ppm-3 (Ribose-5-phosphate isomerase), Neurospora crassa

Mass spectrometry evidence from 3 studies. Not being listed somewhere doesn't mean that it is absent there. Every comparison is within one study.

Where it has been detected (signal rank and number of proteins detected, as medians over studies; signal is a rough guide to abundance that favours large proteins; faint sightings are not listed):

mycelium — #380 of 3600 (1 study)
conidia — #380 of 3600 (1 study)
cultured cells — #630 of 3200 (2 studies, 430 to 820)